PS O-19:0_18:1

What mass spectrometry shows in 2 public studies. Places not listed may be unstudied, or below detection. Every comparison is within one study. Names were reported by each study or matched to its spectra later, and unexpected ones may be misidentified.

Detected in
basal ganglia (Mus musculus) | 2 studies
cerebellum (Mus musculus) | 2 studies
cerebral cortex (Mus musculus) | 2 studies
hippocampus (Mus musculus) | 2 studies
hypothalamus (Mus musculus) | 2 studies
medulla (Mus musculus) | 2 studies
midbrain (Mus musculus) | 2 studies
olfactory bulb (Mus musculus) | 2 studies
pons (Mus musculus) | 2 studies
thalamus (Mus musculus) | 2 studies